**Protein content of the juvenile rhesus macaque pancreas [1-351 of 5271]**

Whole pancreas was collected from juvenile female rhesus macaques about 3 years old. The organ is mostly exocrine acinar tissue, which makes and secretes digestive enzymes, with scattered endocrine islets producing hormones such as insulin.

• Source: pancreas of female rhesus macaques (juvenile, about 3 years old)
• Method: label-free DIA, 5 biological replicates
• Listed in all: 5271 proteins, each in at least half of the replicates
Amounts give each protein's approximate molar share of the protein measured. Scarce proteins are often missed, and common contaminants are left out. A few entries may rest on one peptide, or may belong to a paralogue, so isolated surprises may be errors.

LOC106992406 (pancreatic elastase II): 50000 ppm; LOC114677048 (trypsin): 45000 ppm; LOC713027 (Alpha-amylase): 30000 ppm; CPB1 (Carboxypeptidase B): 25000 ppm; A0A1D5Q8M5: 25000 ppm; HBB (Hemoglobin subunit epsilon 1): 24000 ppm; A0A1D5R3S0: 23000 ppm; CELA3B (Chymotrypsin-like elastase family member 3B): 21000 ppm; P4HB (Protein disulfide-isomerase): 20000 ppm; A0A1D5Q7K7: 16000 ppm; A0A1D5R944: 14000 ppm; EEF1A1 (Elongation factor 1-alpha): 13000 ppm; G7MMD5: 12000 ppm; PNLIP (Triacylglycerol lipase): 12000 ppm; HBA2 (Hemoglobin subunit alpha): 12000 ppm; EGK_15803 (Albumin): 11000 ppm; F6TIZ9: 11000 ppm; INS (Insulin): 10000 ppm; KRT8 (Keratin, type II cytoskeletal 8): 10000 ppm.
H2BC10 (Histone H2B): 9800 ppm; HSPA5 (Endoplasmic reticulum chaperone BIP): 9500 ppm; PDIA2 (Protein disulfide-isomerase A2): 9000 ppm; F6QR30: 8400 ppm; CLPS (Colipase): 7800 ppm; EGK_17177 (pancreatic elastase II): 7500 ppm; EGK_12912 (Peptidase S1 domain-containing protein): 6800 ppm; GATM (Glycine amidinotransferase): 6200 ppm; EGK_01542 (Heat shock 70 kDa protein 6): 6100 ppm; F6WMM1: 5700 ppm; try14 (trypsin): 5500 ppm; CEL (Carboxylic ester hydrolase): 5200 ppm; ERP27 (Endoplasmic reticulum resident protein 27): 5100 ppm; GP2 (Glycoprotein 2): 4500 ppm; F7AP85: 4100 ppm; F7EZT6: 4100 ppm; PNLIPRP2 (Triacylglycerol lipase): 3900 ppm; CELA1 (Chymotrypsin-like elastase family member 1): 3800 ppm; A0A1D5QRL3: 3700 ppm.
KRT18 (Keratin 18): 3700 ppm; PNLIPRP1 (Triacylglycerol lipase): 3500 ppm; SPINK1 (Serine peptidase inhibitor Kazal type 1): 3400 ppm; EGK_12648 (Zymogen granule membrane protein 16): 3200 ppm; EEF2 (Elongation factor 2): 3200 ppm; ATP5F1A (ATP synthase subunit alpha): 3100 ppm; HIST1H1C (Histone H1.2): 3100 ppm; LOC106996346 (Small ribosomal subunit protein uS2): 2800 ppm; F7B0T9: 2800 ppm; F6ZCC4: 2800 ppm; try16 (trypsin): 2700 ppm; RPN1 (Dolichyl-diphosphooligosaccharide--protein glycosyltransferase subunit 1): 2700 ppm; EGK_07808 (IF rod domain-containing protein): 2700 ppm; HSPA8 (Heat shock cognate 71 kDa protein): 2500 ppm; MAT1A (S-adenosylmethionine synthase): 2500 ppm; SSR1 (Translocon-associated protein subunit alpha): 2500 ppm; SLC25A43 (Solute carrier family 25 member 43): 2500 ppm; NME2 (Nucleoside diphosphate kinase): 2400 ppm; A0A1D5QP80: 2400 ppm.
A0A1D5RB70: 2300 ppm; A0A1D5Q9B4: 2300 ppm; A0A1D5RC92: 2300 ppm; F7HUG3: 2300 ppm; A0A1D5Q732: 2300 ppm; LOC114669773 (Alpha-amylase): 2200 ppm; RPL12 (Large ribosomal subunit protein uL11): 2200 ppm; H9Z595: 2100 ppm; ALDH2 (aldehyde dehydrogenase (NAD(+))): 2100 ppm; MT-CO2 (Cytochrome c oxidase subunit 2): 2100 ppm; CALR (Calreticulin): 2000 ppm; A0A1D5QYU3: 2000 ppm; EGK_00269 (pancreatic elastase II): 2000 ppm; EGK_14135 (Peptidase M14 domain-containing protein): 1900 ppm; F6TVL9: 1900 ppm; EGK_14307 (Protein disulfide-isomerase): 1900 ppm; AKR1C1 (Aldo-keto reductase family 1 member C1): 1900 ppm; RAB1B (small monomeric GTPase): 1900 ppm; EGK_04477 (Glucagon / GIP / secretin / VIP family domain-containing protein): 1900 ppm.
AP3M2 (AP-3 complex subunit mu-2): 1900 ppm; F1D885 (Anti-quaternary epitope monoclonal antibody heavy chain): 1900 ppm; SND1 (Staphylococcal nuclease domain-containing protein): 1800 ppm; RPLP2 (Large ribosomal subunit protein P2): 1800 ppm; HSPA1A (Heat shock 70 kDa protein 1A/1B): 1700 ppm; A0A1D5QPJ7: 1700 ppm; LOC700393 (Actin, cytoplasmic 1): 1700 ppm; I2CYD2: 1700 ppm; RPL3 (60S ribosomal protein L3): 1700 ppm; MDH2 (Malate dehydrogenase): 1600 ppm; A0A1D5QWN7: 1600 ppm; RPS13 (Small ribosomal subunit protein uS15): 1600 ppm; DDOST (Dolichyl-diphosphooligosaccharide--protein glycosyltransferase 48 kDa subunit): 1500 ppm; A0A1D5QZ96: 1500 ppm; EGK_14778 (Small ribosomal subunit protein uS13): 1500 ppm; FAU (FAU ubiquitin like and ribosomal protein S30 fusion): 1500 ppm; ANXA5 (Annexin): 1500 ppm; A0A1D5R456: 1500 ppm; ARF3 (peptidylprolyl isomerase): 1500 ppm.
HSP90AB1 (Heat shock protein 90 alpha family class B member 1): 1500 ppm; ELOA (Large ribosomal subunit protein uL5): 1500 ppm; HNRNPK (Heterogeneous nuclear ribonucleoprotein K): 1500 ppm; EGK_06583 (Hemoglobin epsilon chain): 1400 ppm; GSTP1 (Glutathione S-transferase): 1400 ppm; F7FNK7 (40S ribosomal protein S25): 1400 ppm; PRDX4 (thioredoxin-dependent peroxiredoxin): 1400 ppm; COL1A2 (Collagen alpha-2(I) chain): 1400 ppm; PRDX5 (Peroxiredoxin-5): 1300 ppm; LRRC59 (Leucine-rich repeat-containing protein 59): 1300 ppm; F6S4I0: 1300 ppm; ATP5F1B (ATP synthase subunit beta): 1300 ppm; RPL27 (60S ribosomal protein L27): 1300 ppm; EGK_09600 (Peptidyl-prolyl cis-trans isomerase): 1300 ppm; RPL6 (60S ribosomal protein L6): 1300 ppm; AKR1E2 (1,5-anhydro-D-fructose reductase): 1300 ppm; PPIB (Peptidyl-prolyl cis-trans isomerase): 1200 ppm; AHCY (Adenosylhomocysteinase): 1200 ppm; A0A1D5REY6: 1200 ppm.
EGK_00189 (phosphopyruvate hydratase): 1200 ppm; ETFB (Electron transfer flavoprotein subunit beta): 1200 ppm; GSTM5 (Glutathione S-transferase): 1200 ppm; F6WA43 (Uncharacterized protein): 1200 ppm; PEBP1 (Phosphatidylethanolamine-binding protein 1): 1200 ppm; PYCR3 (Elongation factor 1-delta): 1200 ppm; RPL14 (Large ribosomal subunit protein eL14): 1100 ppm; FKBP2 (peptidylprolyl isomerase): 1100 ppm; EPHX1 (Epoxide hydrolase): 1100 ppm; A0A1D5QBP8: 1100 ppm; F7H1H7: 1100 ppm; TPI1 (Triosephosphate isomerase): 1100 ppm; RAB33B (small monomeric GTPase): 1100 ppm; RAB35 (Ras-related protein Rab-35): 1100 ppm; RPN2 (Dolichyl-diphosphooligosaccharide--protein glycosyltransferase subunit 2): 1100 ppm; RPL29 (60S ribosomal protein L29): 1100 ppm; PFN1 (Profilin): 1100 ppm; CTRB2 (chymotrypsin): 1000 ppm; EGK_13841 (Heterogeneous nuclear ribonucleoproteins A2/B1): 1000 ppm.
SERPINI2 (WD repeat domain 49): 1000 ppm; PRDX1 (Peroxiredoxin-1): 1000 ppm; RRBP1 (Ribosome-binding protein 1): 990 ppm; I2CTI4: 980 ppm; RPS8 (40S ribosomal protein S8): 970 ppm; EEF1B2 (Elongation factor 1-beta): 970 ppm; GCN1 (60S acidic ribosomal protein P0): 960 ppm; A0A1D5QBY1: 950 ppm; G7MS41: 940 ppm; RPL7 (Large ribosomal subunit protein uL30): 930 ppm; A0A1D5QT60: 920 ppm; FAHD2A (Fumarylacetoacetate hydrolase domain containing 2A): 920 ppm; RPS11 (Small ribosomal subunit protein uS17): 910 ppm; EGK_21102 (Uncharacterized protein): 910 ppm; EGK_07584 (Transitional endoplasmic reticulum ATPase): 910 ppm; SEC61G (Protein transport protein Sec61 subunit gamma): 910 ppm; GAPDH (Glyceraldehyde-3-phosphate dehydrogenase): 900 ppm; TXN (Thioredoxin): 900 ppm; LOC706087 (40S ribosomal protein S12): 900 ppm.
GAMT (Guanidinoacetate N-methyltransferase): 900 ppm; RPS17 (Small ribosomal subunit protein eS17): 900 ppm; LOC704083 (Large ribosomal subunit protein uL22): 890 ppm; LOC714001 (Histone H2B): 890 ppm; A0A1D5QG28: 880 ppm; A0A1D5Q0B2: 870 ppm; ALDH1L2 (10-formyltetrahydrofolate dehydrogenase): 850 ppm; ALDH6A1 (Methylmalonate-semialdehyde/malonate-semialdehyde dehydrogenase [acylating], mitochondrial): 840 ppm; A0A1D5R9W7: 840 ppm; A0A1D5QMG1: 840 ppm; EGK_04326 (GOLD domain-containing protein): 830 ppm; RAB6A (small monomeric GTPase): 820 ppm; F6S4G5: 810 ppm; RPL23 (Large ribosomal subunit protein uL14): 810 ppm; TMED10 (Transmembrane emp24 domain-containing protein 10): 810 ppm; MAT2A (S-adenosylmethionine synthase): 810 ppm; PKM2 (Pyruvate kinase): 800 ppm; VDAC2 (Non-selective voltage-gated ion channel VDAC2): 800 ppm; UQCRC1 (Cytochrome b-c1 complex subunit 1, mitochondrial): 800 ppm.
RPS19 (Small ribosomal subunit protein eS19): 790 ppm; F7FYX9: 790 ppm; G7NEW8: 780 ppm; SLC25A3 (Solute carrier family 25 member 3): 780 ppm; F7G8J6: 780 ppm; A0A1D5QF56: 780 ppm; LSG1 (Large subunit GTPase 1 homolog): 770 ppm; RPL13 (60S ribosomal protein L13): 760 ppm; GSTA3 (Glutathione S-transferase): 760 ppm; LOC106999718 (40S ribosomal protein S26): 760 ppm; KRT19 (Keratin, type I cytoskeletal 19): 750 ppm; EGK_14818 (Ribosomal protein): 750 ppm; RPL35 (Large ribosomal subunit protein uL29): 740 ppm; F7G7E5: 740 ppm; LOC696134 (Uncharacterized protein): 720 ppm; RPL5 (Large ribosomal subunit protein uL18): 720 ppm; RPL8 (Large ribosomal subunit protein uL2): 710 ppm; A0A1D5Q5I8: 700 ppm; PDIA3 (Protein disulfide-isomerase): 700 ppm.
RPLP1 (Large ribosomal subunit protein P1): 690 ppm; A0A1D5R005: 680 ppm; AQP12 (Aquaporin): 680 ppm; A0A1D5QKU8: 670 ppm; AKR1D1 (Aldo-keto reductase family 1 member D1): 670 ppm; HSPD1 (60 kDa heat shock protein, mitochondrial): 670 ppm; RPS16 (Small ribosomal subunit protein uS9): 670 ppm; LMAN2 (Lectin, mannose binding 2): 670 ppm; ETFA (Electron transfer flavoprotein subunit alpha): 660 ppm; SOD1 (Superoxide dismutase [Cu-Zn]): 660 ppm; A0A1D5RK31: 660 ppm; ERP29 (Endoplasmic reticulum resident protein 29): 650 ppm; A0A1D5Q2R1: 650 ppm; F6S2N2: 650 ppm; CUZD1 (CUB and zona pellucida like domains 1): 650 ppm; NUP133 (Nucleoporin 133): 640 ppm; KATNAL2 (Katanin p60 ATPase-containing subunit A-like 2): 630 ppm; DCN (Decorin): 630 ppm; ALDH1A1 (aldehyde dehydrogenase (NAD(+))): 630 ppm.
TMEM97 (Transmembrane protein 97): 630 ppm; RPS3 (Small ribosomal subunit protein uS3): 630 ppm; DECR1 (2,4-dienoyl-CoA reductase [(3E)-enoyl-CoA-producing], mitochondrial): 630 ppm; F6U045: 630 ppm; RPL7A (60S ribosomal protein L7a): 620 ppm; EGK_04993 (Vigilin): 620 ppm; HNRNPD (Heterogeneous nuclear ribonucleoprotein D0): 620 ppm; PRDX3 (Thioredoxin-dependent peroxide reductase, mitochondrial): 620 ppm; PCBP1 (Poly(rC)-binding protein 1): 620 ppm; RDX (Radixin): 620 ppm; VIM (Vimentin): 610 ppm; FABP5 (Fatty acid binding protein 5): 610 ppm; LDHB (L-lactate dehydrogenase): 610 ppm; A0A1D5QFW0: 610 ppm; A0A1D5QCV8: 610 ppm; F6RSH7: 610 ppm; COX5A (Cytochrome c oxidase subunit 5A, mitochondrial): 610 ppm; EGK_07630 (Activating signal cointegrator 1 complex subunit 3): 610 ppm; PCBP2 (Poly(rC) binding protein 2): 600 ppm.
EGK_19944 (Phosphoglycerate mutase): 600 ppm; LOC719242 (Large ribosomal subunit protein eL20): 600 ppm; F6QL03: 600 ppm; F6RL33 (Ig-like domain-containing protein): 600 ppm; A0A1D5QFC8: 590 ppm; PHGDH (D-3-phosphoglycerate dehydrogenase): 580 ppm; RPL38 (Large ribosomal subunit protein eL38): 580 ppm; LCP1 (Lymphocyte cytosolic protein 1): 570 ppm; APOA1 (Apolipoprotein A-I): 570 ppm; LOC705178 (Cytochrome b-c1 complex subunit Rieske, mitochondrial): 560 ppm; PRDX2 (Peroxiredoxin-2): 560 ppm; NASP (Nuclear autoantigenic sperm protein): 550 ppm; RPL4 (Large ribosomal subunit protein uL4): 550 ppm; SPTLC2 (serine C-palmitoyltransferase): 550 ppm; LOC703365 (Heteroous nuclear ribonucleoprotein H2): 540 ppm; ARF1 (ADP-ribosylation factor): 540 ppm; EIF5A (Eukaryotic translation initiation factor 5A): 540 ppm; SPCS2 (Signal peptidase complex subunit 2): 530 ppm; SLC25A6 (ADP/ATP translocase): 530 ppm.
TMED6 (Transmembrane p24 trafficking protein 6): 530 ppm; RGN (Regucalcin): 530 ppm; ACTN1 (F-actin cross-linking protein): 520 ppm; F7AG60: 520 ppm; EGK_20210 (Enoyl-CoA hydratase, mitochondrial): 510 ppm; EGK_19750 (Prosaposin): 510 ppm; FBLL1 (Fibrillarin like 1): 510 ppm; LMAN1 (Lectin, mannose binding 1): 510 ppm; RPS27A (Ubiquitin-ribosomal protein eS31 fusion protein): 510 ppm; A0A1D5RJR7: 510 ppm; TPM3 (Tropomyosin 3): 510 ppm; ATP1B1 (Sodium/potassium-transporting ATPase subunit beta): 510 ppm; EGK_05375 (Malate dehydrogenase): 500 ppm; HNRNPH1 (Heteroous nuclear ribonucleoprotein H1): 500 ppm; COPB1 (Coatomer subunit beta): 490 ppm; LDHA (L-lactate dehydrogenase): 490 ppm; F7D0N2: 490 ppm; A0A1D5R9T9: 490 ppm; A0A1D5Q0I4: 480 ppm.
TPT1 (Translationally-controlled tumor protein): 480 ppm; EGK_15656 (Large ribosomal subunit protein uL6): 480 ppm; COX6B1 (Cytochrome c oxidase subunit 6B1): 470 ppm; HYOU1 (Hypoxia up-regulated protein 1): 460 ppm; IVD (Isovaleryl-CoA dehydrogenase, mitochondrial): 460 ppm; ENO3 (Beta-enolase): 460 ppm; A0A1D5Q0T7: 460 ppm; MAOB (Amine oxidase): 450 ppm; CFL1 (Cofilin 1): 450 ppm; I2CUW4: 450 ppm; A0A1D5QAJ7: 450 ppm; NUDT3 (Small ribosomal subunit protein eS10): 450 ppm; A0A1D5Q1D2: 450 ppm; EGK_12095 (Serotransferrin): 450 ppm; A0A1D5QDL5: 440 ppm; EGK_11536 (ADP-ribosylation factor): 440 ppm; PRDX6 (Peroxiredoxin-6): 440 ppm; A0A1D5REF1: 440 ppm; PGK1 (Phosphoglycerate kinase): 430 ppm.
LOC711061 (Alcohol dehydrogenase 1B (class I), beta polypeptide): 430 ppm; EGK_17229 (Calnexin): 430 ppm; MYL6 (Myosin light polypeptide 6): 430 ppm; SEC31A (Protein transport protein Sec31A): 430 ppm; EGK_13111 (Adenine phosphoribosyltransferase): 430 ppm; GOT2 (Aspartate aminotransferase): 430 ppm; RAB3D (Ras-related protein Rab-3): 430 ppm; A0A1D5RD06: 420 ppm; EGK_03025 (2-amino-3-ketobutyrate coenzyme A ligase, mitochondrial): 420 ppm; PGAM1 (Phosphoglycerate mutase): 420 ppm; G7NSK0: 420 ppm; EGK_01687 (40S ribosomal protein S25): 420 ppm; H9ERY2: 420 ppm; DLD (Dihydrolipoyl dehydrogenase): 410 ppm; F6TLV2: 410 ppm; AK2 (Adenylate kinase 2, mitochondrial): 400 ppm; H9H2N4: 400 ppm; TUFM (Elongation factor Tu): 400 ppm; GSTM2 (Glutathione S-transferase): 400 ppm.
A0A1D5Q7D1: 400 ppm; EGK_04134 (formyltetrahydrofolate dehydrogenase): 400 ppm; I0FIM4: 390 ppm; EGK_21185 (NAD(P) transhydrogenase, mitochondrial): 390 ppm; RPL32 (Ribosomal protein L32): 390 ppm; RAC1 (small monomeric GTPase): 390 ppm; A0A1D5Q8V1: 390 ppm; CSTB (Cystatin-B): 390 ppm; SUCLG1 (Succinate--CoA ligase [ADP/GDP-forming] subunit alpha, mitochondrial): 390 ppm; SDHA (Succinate dehydrogenase [ubiquinone] flavoprotein subunit, mitochondrial): 390 ppm; F7HKV9: 390 ppm; PPA1 (Inorganic pyrophosphatase): 390 ppm; AHNAK (AHNAK nucleoprotein): 380 ppm; A0A1D5R4U5: 380 ppm; F7EU16: 380 ppm; SRPRB (Signal recognition particle receptor subunit beta): 370 ppm; A0A1D5Q0H4: 370 ppm; CYCS (Cytochrome c): 370 ppm; ARHGDIA (Rho GDP-dissociation inhibitor 1): 370 ppm.
CLTC (Clathrin heavy chain): 370 ppm; STK11 (ATP synthase F(1) complex subunit delta, mitochondrial): 370 ppm; CBR1 (Carbonyl reductase (NADPH)): 370 ppm; EGK_15475 (Superoxide dismutase): 370 ppm; CBS (Cystathionine beta-synthase): 370 ppm; A0A1D5QRS3: 360 ppm; SEC11C (Signal peptidase complex catalytic subunit SEC11): 360 ppm; F7C7H6: 360 ppm; GARS1 (Glycine--tRNA ligase): 360 ppm; SELENBP1 (Methanethiol oxidase): 360 ppm; F1D888 (Anti-quaternary epitope monoclonal antibody light chain): 360 ppm; A0A1D5Q1B7: 360 ppm; ACO2 (Aconitate hydratase, mitochondrial): 360 ppm; A0A1D5QNZ7: 360 ppm; A0A1D5QNS3: 360 ppm; F6USS1: 350 ppm; F7H7A1 (chymotrypsin): 350 ppm; ALDH1L1 (10-formyltetrahydrofolate dehydrogenase): 350 ppm; MAOA (Amine oxidase): 350 ppm.
RPL30 (Large ribosomal subunit protein eL30): 350 ppm; EGK_21465 (Large ribosomal subunit protein eL33): 350 ppm; ESD (S-formylglutathione hydrolase): 350 ppm; RAN (GTP-binding nuclear protein Ran): 350 ppm; TTR (Transthyretin): 350 ppm; EGK_01062 (Adenosylhomocysteinase): 350 ppm; HNRNPU (Heterogeneous nuclear ribonucleoprotein U): 350 ppm; VDAC3 (Non-selective voltage-gated ion channel VDAC3): 350 ppm; NCL (Nucleolin): 350 ppm.

Digestive enzymes and their cofactors dominate, including elastases, trypsins, amylase, carboxypeptidase B, pancreatic lipases and colipase, together with ER folding proteins such as protein disulfide-isomerases and BiP that serve the heavy secretory load. Insulin ranks high as well, showing islet tissue is represented. Hemoglobin and albumin reflect blood retained in the tissue.